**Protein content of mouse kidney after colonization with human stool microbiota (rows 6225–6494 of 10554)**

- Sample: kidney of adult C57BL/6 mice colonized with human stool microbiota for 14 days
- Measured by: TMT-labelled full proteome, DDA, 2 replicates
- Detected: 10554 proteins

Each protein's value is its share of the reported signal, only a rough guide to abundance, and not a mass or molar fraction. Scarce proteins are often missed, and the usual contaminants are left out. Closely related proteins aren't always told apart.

| Rank | Gene name | Description | Amount (ppm) |
| --- | --- | --- | --- |
| 6225 | Fam3c | Protein FAM3C | 8.8 |
| 6226 | Mtfp1 | Mitochondrial fission process protein 1 | 8.8 |
| 6227 | Rin1 | Ras and Rab interactor 1 | 8.8 |
| 6228 | Bach1 | Transcription regulator protein BACH1 | 8.8 |
| 6229 | Garem1 | GRB2-associated and regulator of MAPK protein | 8.8 |
| 6230 | P2rx4 | P2X purinoceptor 4 | 8.8 |
| 6231 | Tyw5 | tRNA wybutosine-synthesizing protein 5 | 8.8 |
| 6232 | Antkmt | Adenine nucleotide translocase lysine N-methyltransferase | 8.8 |
| 6233 | Ncoa3 | Nuclear receptor coactivator 3 | 8.8 |
| 6234 | Ddx49 | Probable ATP-dependent RNA helicase DDX49 | 8.8 |
| 6235 | Trub1 | Pseudouridylate synthase TRUB1 | 8.8 |
| 6236 | Rab33a | Ras-related protein Rab-33A | 8.8 |
| 6237 | Rpl7l1 | Large ribosomal subunit protein uL30-like 1 | 8.8 |
| 6238 | Slc2a13 | Proton myo-inositol cotransporter | 8.8 |
| 6239 | Tnks | Poly [ADP-ribose] polymerase tankyrase-1 | 8.8 |
| 6240 | Bbs9 | Protein PTHB1 | 8.8 |
| 6241 | Ankrd46 | Ankyrin repeat domain-containing protein 46 | 8.8 |
| 6242 | Ints11 | Integrator complex subunit 11 | 8.8 |
| 6243 | Pik3r2 | Phosphatidylinositol 3-kinase regulatory subunit beta | 8.8 |
| 6244 | G6pc3 | Glucose-6-phosphatase 3 | 8.8 |
| 6245 | Stra6l | Stimulated by retinoic acid gene 6 protein-like | 8.8 |
| 6246 | Chmp1b2 | Charged multivesicular body protein 1B2 | 8.8 |
| 6247 | Hgh1 | Protein HGH1 homolog | 8.8 |
| 6248 | Plppr3 | Phospholipid phosphatase-related protein type 3 | 8.7 |
| 6249 | Pcdh17 | Protocadherin 17 | 8.7 |
| 6250 | Snx16 | Sorting nexin-16 | 8.7 |
| 6251 | Mxra7 | Matrix-remodeling-associated protein 7 | 8.7 |
| 6252 | Dipk1a | Divergent protein kinase domain 1A | 8.7 |
| 6253 | Med30 | Mediator of RNA polymerase II transcription subunit 30 | 8.7 |
| 6254 | Cldn3 | Claudin-3 | 8.7 |
| 6255 | Ints12 | Integrator complex subunit 12 | 8.7 |
| 6256 | Nfxl1 | Nuclear transcription factor, X-box-binding-like 1 | 8.7 |
| 6257 | Dapk3 | Death-associated protein kinase 3 | 8.7 |
| 6258 | Plekhb2 | Pleckstrin homology domain-containing family B member 2 | 8.7 |
| 6259 | Tmed8 | Protein TMED8 | 8.7 |
| 6260 | Tapbpl | Tapasin-related protein | 8.7 |
| 6261 | Frmpd4 | FERM and PDZ domain-containing protein 4 | 8.7 |
| 6262 | Nostrin | Nostrin | 8.7 |
| 6263 | Pigg | GPI ethanolamine phosphate transferase 2 | 8.7 |
| 6264 | Atg14 | Beclin 1-associated autophagy-related key regulator | 8.7 |
| 6265 | Col4a4 | Collagen alpha-4(IV) chain | 8.7 |
| 6266 | Ap5z1 | AP-5 complex subunit zeta-1 | 8.7 |
| 6267 | Psd2 | PH and SEC7 domain-containing protein 2 | 8.7 |
| 6268 | Dpf2 | Zinc finger protein ubi-d4 | 8.7 |
| 6269 | Ercc3 | General transcription and DNA repair factor IIH helicase/translocase subunit XPB | 8.7 |
| 6270 | Pigq | Phosphatidylinositol N-acetylglucosaminyltransferase subunit Q | 8.7 |
| 6271 | Cpeb3 | Cytoplasmic polyadenylation element-binding protein 3 | 8.7 |
| 6272 | Nxn | Nucleoredoxin | 8.6 |
| 6273 | Nras | GTPase NRas | 8.6 |
| 6274 | Tbl1x | F-box-like/WD repeat-containing protein TBL1X | 8.6 |
| 6275 | Rgl1 | Ral guanine nucleotide dissociation stimulator-like 1 | 8.6 |
| 6276 | Trappc2l | Trafficking protein particle complex subunit 2-like protein | 8.6 |
| 6277 | Ctu2 | Cytoplasmic tRNA 2-thiolation protein 2 | 8.6 |
| 6278 | Plekhm2 | Pleckstrin homology domain-containing family M member 2 | 8.6 |
| 6279 | Ddx19b | RNA helicase | 8.6 |
| 6280 | Actn3 | Alpha-actinin-3 | 8.6 |
| 6281 | Siglec1 | Sialoadhesin | 8.6 |
| 6282 | Ostc | Oligosaccharyltransferase complex subunit OSTC | 8.6 |
| 6283 | Qsox2 | Sulfhydryl oxidase 2 | 8.6 |
| 6284 | Gk5 | Glycerol kinase 5 | 8.6 |
| 6285 | Trak1 | Trafficking kinesin-binding protein 1 | 8.6 |
| 6286 | Cyth2 | Cytohesin-2 | 8.6 |
| 6287 | Nom1 | Nucleolar MIF4G domain-containing protein 1 | 8.6 |
| 6288 | Pex2 | Peroxisome biogenesis factor 2 | 8.6 |
| 6289 | Arc | Activity-regulated cytoskeleton-associated protein | 8.6 |
| 6290 | Magix | PDZ domain-containing protein MAGIX | 8.6 |
| 6291 | Plpp1 | Phospholipid phosphatase 1 | 8.6 |
| 6292 | Tmem163 | Transmembrane protein 163 | 8.6 |
| 6293 | Wdr6 | tRNA (34-2'-O)-methyltransferase regulator WDR6 | 8.6 |
| 6294 | Ccser1 | Serine-rich coiled-coil domain-containing protein 1 | 8.6 |
| 6295 | Kit | Mast/stem cell growth factor receptor Kit | 8.6 |
| 6296 | Chchd4 | Mitochondrial intermembrane space import and assembly protein 40 | 8.5 |
| 6297 | Pla2g15 | Lysosomal phospholipase A and acyltransferase | 8.5 |
| 6298 | Pcgf2 | Polycomb group RING finger protein 2 | 8.5 |
| 6299 | Phf14 | PHD finger protein 14 | 8.5 |
| 6300 | Pgk2 | Phosphoglycerate kinase 2 | 8.5 |
| 6301 | Ulk1 | Serine/threonine-protein kinase ULK1 | 8.5 |
| 6302 | Ralgps2 | Ras-specific guanine nucleotide-releasing factor RalGPS2 | 8.5 |
| 6303 | Bcl10 | B-cell lymphoma/leukemia 10 | 8.5 |
| 6304 | St6gal1 | Beta-galactoside alpha-2,6-sialyltransferase 1 | 8.5 |
| 6305 | Calcrl | Calcitonin gene-related peptide type 1 receptor | 8.5 |
| 6306 | Nop53 | Ribosome biogenesis protein NOP53 | 8.5 |
| 6307 | Slc7a9 | b(0,+)-type amino acid transporter 1 | 8.5 |
| 6308 | Pigb | GPI alpha-1,2-mannosyltransferase 3 | 8.5 |
| 6309 | Olfm2 | Noelin-2 | 8.5 |
| 6310 | Bbs7 | BBSome complex member BBS7 | 8.5 |
| 6311 | Ndufa11 | NADH dehydrogenase [ubiquinone] 1 alpha subcomplex subunit 11 | 8.5 |
| 6312 | Herpud1 | Homocysteine-responsive endoplasmic reticulum-resident ubiquitin-like domain member 1 protein | 8.5 |
| 6313 | Ptdss1 | Phosphatidylserine synthase 1 | 8.5 |
| 6314 | Cnbp | CCHC-type zinc finger nucleic acid binding protein | 8.5 |
| 6315 | Ptpn5 | Tyrosine-protein phosphatase non-receptor type 5 | 8.5 |
| 6316 | Arhgef26 | Rho guanine nucleotide exchange factor (GEF) 26 | 8.5 |
| 6317 | Zfp512b | Zinc finger protein 512B | 8.4 |
| 6318 | Phykpl | 5-phosphohydroxy-L-lysine phospho-lyase | 8.4 |
| 6319 | Prmt9 | Protein arginine N-methyltransferase 9 | 8.4 |
| 6320 | Srd5a3 | Polyprenal reductase | 8.4 |
| 6321 | Hdac3 | Histone deacetylase 3 | 8.4 |
| 6322 | Pla2g7 | Platelet-activating factor acetylhydrolase | 8.4 |
| 6323 | Anp32e | Acidic leucine-rich nuclear phosphoprotein 32 family member E | 8.4 |
| 6324 | Muc1 | Mucin-1 | 8.4 |
| 6325 | Fbxl16 | F-box/LRR-repeat protein 16 | 8.4 |
| 6326 | Ric1 | Guanine nucleotide exchange factor subunit RIC1 | 8.4 |
| 6327 | Ubl3 | Ubiquitin-like protein 3 | 8.4 |
| 6328 | Kiaa1671 | Uncharacterized protein KIAA1671 | 8.4 |
| 6329 | Cwf19l1 | CWF19-like protein 1 | 8.4 |
| 6330 | Nfix | Nuclear factor 1 X-type | 8.4 |
| 6331 | Prr15 | Proline-rich protein 15 | 8.4 |
| 6332 | Cdk4 | Cyclin-dependent kinase 4 | 8.4 |
| 6333 | Ipo8 | Importin-8 | 8.4 |
| 6334 | Cstf2t | Cleavage stimulation factor subunit 2 tau variant | 8.4 |
| 6335 | Plek | Pleckstrin | 8.4 |
| 6336 | Iws1 | Protein IWS1 homolog | 8.4 |
| 6337 | Q80X32 | UPF0461 protein C5orf24 homolog | 8.4 |
| 6338 | Btnl9 | Butyrophilin-like protein 9 | 8.4 |
| 6339 | Arhgef9 | Rho guanine nucleotide exchange factor 9 | 8.4 |
| 6340 | Vrk2 | Serine/threonine-protein kinase VRK2 | 8.4 |
| 6341 | Nek3 | Serine/threonine-protein kinase Nek3 | 8.4 |
| 6342 | Gdap2 | Ganglioside-induced differentiation-associated protein 2 | 8.4 |
| 6343 | Srebf1 | Sterol regulatory element-binding protein 1 | 8.3 |
| 6344 | Nup35 | Nucleoporin NUP35 | 8.3 |
| 6345 | Pank2 | Pantothenate kinase 2, mitochondrial | 8.3 |
| 6346 | Elavl4 | ELAV-like protein 4 | 8.3 |
| 6347 | Trp53rka | non-specific serine/threonine protein kinase | 8.3 |
| 6348 | Tspan14 | Tetraspanin-14 | 8.3 |
| 6349 | Tmem41a | Transmembrane protein 41A | 8.3 |
| 6350 | Polr1c | DNA-directed RNA polymerases I and III subunit RPAC1 | 8.3 |
| 6351 | Esam | Endothelial cell-selective adhesion molecule | 8.3 |
| 6352 | Ppcdc | Phosphopantothenoylcysteine decarboxylase | 8.3 |
| 6353 | Ext2 | Exostosin-2 | 8.3 |
| 6354 | Utp11 | Probable U3 small nucleolar RNA-associated protein 11 | 8.3 |
| 6355 | Ssh3 | Protein phosphatase Slingshot homolog 3 | 8.3 |
| 6356 | Pde9a | High affinity cGMP-specific 3',5'-cyclic phosphodiesterase 9A | 8.3 |
| 6357 | Q9CWU4 | UPF0690 protein C1orf52 homolog | 8.3 |
| 6358 | Mideas | Mitotic deacetylase-associated SANT domain protein | 8.3 |
| 6359 | Ankrd34b | Ankyrin repeat domain-containing protein 34B | 8.3 |
| 6360 | Stx2 | Syntaxin-2 | 8.3 |
| 6361 | Nos3 | Nitric oxide synthase 3 | 8.2 |
| 6362 | Kcnq2 | Potassium voltage-gated channel subfamily KQT member 2 | 8.2 |
| 6363 | Epha6 | Ephrin type-A receptor 6 | 8.2 |
| 6364 | Trit1 | tRNA dimethylallyltransferase | 8.2 |
| 6365 | Dcaf6 | DDB1- and CUL4-associated factor 6 | 8.2 |
| 6366 | Urb1 | Nucleolar pre-ribosomal-associated protein 1 | 8.2 |
| 6367 | Nol11 | Nucleolar protein 11 | 8.2 |
| 6368 | Tubb5 | Tubulin beta-5 chain | 8.2 |
| 6369 | Dym | Dymeclin | 8.2 |
| 6370 | Mcrip2 | MAPK regulated corepressor interacting protein 2 | 8.2 |
| 6371 | Tymp | Thymidine phosphorylase | 8.2 |
| 6372 | Dusp9 | Dual specificity protein phosphatase | 8.2 |
| 6373 | Ifit2 | Interferon-induced protein with tetratricopeptide repeats 2 | 8.2 |
| 6374 | Cfap298 | Cilia- and flagella-associated protein 298 | 8.2 |
| 6375 | Cnr1 | Cannabinoid receptor 1 | 8.2 |
| 6376 | Gpat3 | Glycerol-3-phosphate acyltransferase 3 | 8.2 |
| 6377 | Ngdn | Neuroguidin | 8.2 |
| 6378 | Col5a1 | Collagen alpha-1(V) chain | 8.2 |
| 6379 | Meak7 | MTOR-associated protein MEAK7 | 8.2 |
| 6380 | Slc35b2 | Adenosine 3'-phospho 5'-phosphosulfate transporter 1 | 8.2 |
| 6381 | Hcfc2 | Host cell factor 2 | 8.2 |
| 6382 | Smc2 | Structural maintenance of chromosomes protein 2 | 8.2 |
| 6383 | Dnmbp | Dynamin-binding protein | 8.2 |
| 6384 | Tstd3 | Thiosulfate sulfurtransferase/rhodanese-like domain-containing protein 3 | 8.2 |
| 6385 | Cnot11 | CCR4-NOT transcription complex subunit 11 | 8.2 |
| 6386 | Rbm7 | RNA-binding protein 7 | 8.1 |
| 6387 | Ppan | Suppressor of SWI4 1 homolog | 8.1 |
| 6388 | Trim14 | Tripartite motif-containing protein 14 | 8.1 |
| 6389 | Scn8a | Sodium channel protein type 8 subunit alpha | 8.1 |
| 6390 | Scap | Sterol regulatory element-binding protein cleavage-activating protein | 8.1 |
| 6391 | Pum3 | Pumilio homolog 3 | 8.1 |
| 6392 | Rab2b | Ras-related protein Rab-2B | 8.1 |
| 6393 | Mcrs1 | Microspherule protein 1 | 8.1 |
| 6394 | Crppa | D-ribitol-5-phosphate cytidylyltransferase | 8.1 |
| 6395 | Selenom | Selenoprotein M | 8.1 |
| 6396 | St7 | Suppressor of tumorigenicity 7 protein | 8.1 |
| 6397 | Grid1 | Glutamate receptor ionotropic, delta-1 | 8.1 |
| 6398 | Kif21b | Kinesin-like protein KIF21B | 8.1 |
| 6399 | Mdga1 | MAM domain-containing glycosylphosphatidylinositol anchor protein 1 | 8.1 |
| 6400 | Tchp | Trichoplein keratin filament-binding protein | 8.1 |
| 6401 | Rngtt | mRNA-capping enzyme | 8.1 |
| 6402 | Ttbk1 | Tau-tubulin kinase 1 | 8.1 |
| 6403 | Rhod | Rho-related GTP-binding protein RhoD | 8.1 |
| 6404 | B4gat1 | Beta-1,4-glucuronyltransferase 1 | 8.1 |
| 6405 | Hecw1 | E3 ubiquitin-protein ligase HECW1 | 8.1 |
| 6406 | Iqcb1 | IQ calmodulin-binding motif-containing protein 1 | 8.1 |
| 6407 | Q9D9H8 | Mitochondrial protein C2orf69 homolog | 8.1 |
| 6408 | Mlx | Max-like protein X | 8.1 |
| 6409 | Frmd4b | FERM domain-containing protein 4B | 8.1 |
| 6410 | Senp8 | Sentrin-specific protease 8 | 8.1 |
| 6411 | Wtap | Pre-mRNA-splicing regulator WTAP | 8.1 |
| 6412 | Gab2 | GRB2-associated-binding protein 2 | 8.1 |
| 6413 | Nek1 | Serine/threonine-protein kinase Nek1 | 8.1 |
| 6414 | Nubp1 | Cytosolic Fe-S cluster assembly factor NUBP1 | 8.1 |
| 6415 | Kpna4 | Importin subunit alpha-3 | 8.1 |
| 6416 | Rhpn2 | Rhophilin-2 | 8.1 |
| 6417 | Cdk5rap1 | Mitochondrial tRNA methylthiotransferase CDK5RAP1 | 8.1 |
| 6418 | Igf2bp2 | Insulin-like growth factor 2 mRNA-binding protein 2 | 8.1 |
| 6419 | Ctbs | Di-N-acetylchitobiase | 8.1 |
| 6420 | Q8BN57 | Protein C3orf33 homolog | 8.1 |
| 6421 | Ubl5 | Ubiquitin-like protein 5 | 8.1 |
| 6422 | Soat2 | Sterol O-acyltransferase 2 | 8 |
| 6423 | Elovl5 | Very long chain fatty acid elongase 5 | 8 |
| 6424 | Agt | Angiotensinogen | 8 |
| 6425 | Cyb5d2 | Neuferricin | 8 |
| 6426 | Mettl17 | Ribosome assembly protein METTL17, mitochondrial | 8 |
| 6427 | Serpinb1b | Leukocyte elastase inhibitor B | 8 |
| 6428 | Mterf3 | Transcription termination factor 3, mitochondrial | 8 |
| 6429 | Xiap | E3 ubiquitin-protein ligase XIAP | 8 |
| 6430 | Spag1 | Sperm-associated antigen 1 | 8 |
| 6431 | Wdr77 | Methylosome protein WDR77 | 8 |
| 6432 | Rit1 | GTP-binding protein Rit1 | 8 |
| 6433 | Apaf1 | Apoptotic protease-activating factor 1 | 8 |
| 6434 | Polr1a | DNA-directed RNA polymerase I subunit RPA1 | 8 |
| 6435 | Dlg5 | Disks large homolog 5 | 8 |
| 6436 | Znf24 | Zinc finger protein 24 | 8 |
| 6437 | Abcc9 | ATP-binding cassette sub-family C member 9 | 8 |
| 6438 | Man1a2 | Mannosyl-oligosaccharide 1,2-alpha-mannosidase IB | 8 |
| 6439 | C1qc | Complement C1q subcomponent subunit C | 8 |
| 6440 | Doc2b | Double C2-like domain-containing protein beta | 8 |
| 6441 | Pla2g12b | Group XIIB secretory phospholipase A2-like protein | 8 |
| 6442 | Utp4 | U3 small nucleolar RNA-associated protein 4 homolog | 8 |
| 6443 | Zeb2 | Zinc finger E-box-binding homeobox 2 | 8 |
| 6444 | Csmd2 | CUB and Sushi multiple domains 2 | 8 |
| 6445 | Tmem260 | Protein O-mannosyl-transferase TMEM260 | 8 |
| 6446 | Urgcp | Up-regulator of cell proliferation | 8 |
| 6447 | Reln | Reelin | 7.9 |
| 6448 | Polr2c | DNA-directed RNA polymerase II subunit RPB3 | 7.9 |
| 6449 | Dock2 | Dedicator of cytokinesis protein 2 | 7.9 |
| 6450 | Extl2 | Exostosin-like 2 | 7.9 |
| 6451 | Gprasp2 | G-protein coupled receptor-associated sorting protein 2 | 7.9 |
| 6452 | Kcnj1 | ATP-sensitive inward rectifier potassium channel 1 | 7.9 |
| 6453 | Mvb12a | Multivesicular body subunit 12A | 7.9 |
| 6454 | Abcc10 | ATP-binding cassette sub-family C member 10 | 7.9 |
| 6455 | Smc5 | Structural maintenance of chromosomes protein 5 | 7.9 |
| 6456 | Inpp4b | Type II inositol 3,4-bisphosphate 4-phosphatase | 7.9 |
| 6457 | Usp33 | Ubiquitin carboxyl-terminal hydrolase 33 | 7.9 |
| 6458 | Uhrf2 | E3 ubiquitin-protein ligase UHRF2 | 7.9 |
| 6459 | Ces2b | Carboxylic ester hydrolase | 7.9 |
| 6460 | Tbc1d12 | TBC1 domain family member 12 | 7.9 |
| 6461 | Ptprt | Receptor-type tyrosine-protein phosphatase T | 7.9 |
| 6462 | Grwd1 | Glutamate-rich WD repeat-containing protein 1 | 7.9 |
| 6463 | Sharpin | Sharpin | 7.9 |
| 6464 | Tph2 | Tryptophan 5-hydroxylase 2 | 7.9 |
| 6465 | Igfbp2 | Insulin-like growth factor-binding protein 2 | 7.9 |
| 6466 | Pdss2 | All trans-polyprenyl-diphosphate synthase PDSS2 | 7.9 |
| 6467 | Zkscan1 | Zinc finger protein with KRAB and SCAN domains 1 | 7.9 |
| 6468 | Dcaf7 | DDB1- and CUL4-associated factor 7 | 7.9 |
| 6469 | Unc80 | Protein unc-80 homolog | 7.9 |
| 6470 | Aida | Axin interactor, dorsalization-associated protein | 7.9 |
| 6471 | Elp5 | Elongator complex protein 5 | 7.9 |
| 6472 | Hps6 | BLOC-2 complex member HPS6 | 7.9 |
| 6473 | Acp2 | Lysosomal acid phosphatase | 7.9 |
| 6474 | Chac2 | Putative glutathione-specific gamma-glutamylcyclotransferase 2 | 7.9 |
| 6475 | Ggt7 | Glutathione hydrolase 7 | 7.9 |
| 6476 | Gpr108 | Protein GPR108 | 7.9 |
| 6477 | Usp20 | Ubiquitin carboxyl-terminal hydrolase 20 | 7.9 |
| 6478 | Rexo4 | RNA exonuclease 4 | 7.9 |
| 6479 | Arsa | Arylsulfatase A | 7.9 |
| 6480 | Engase | Cytosolic endo-beta-N-acetylglucosaminidase | 7.9 |
| 6481 | Fbxo6 | F-box only protein 6 | 7.9 |
| 6482 | Steap2 | Metalloreductase STEAP2 | 7.9 |
| 6483 | Zwint | Outer kinetochore KNL1 complex subunit ZWINT | 7.9 |
| 6484 | Lsm3 | U6 snRNA-associated Sm-like protein LSm3 | 7.9 |
| 6485 | Sh2d3c | SH2 domain-containing protein 3C | 7.9 |
| 6486 | Atrn | Attractin | 7.9 |
| 6487 | Btbd2 | BTB (POZ) domain-containing 2 | 7.9 |
| 6488 | Dalrd3 | DALR anticodon-binding domain-containing protein 3 | 7.9 |
| 6489 | Tnfaip2 | Tumor necrosis factor alpha-induced protein 2 | 7.9 |
| 6490 | Rsbn1 | Lysine-specific demethylase 9 | 7.8 |
| 6491 | Slc17a1 | Sodium-dependent phosphate transport protein 1 | 7.8 |
| 6492 | Rnpepl1 | Aminopeptidase RNPEPL1 | 7.8 |
| 6493 | Hycc1 | Hyccin | 7.8 |
| 6494 | Slc25a40 | Mitochondrial glutathione transporter SLC25A40 | 7.8 |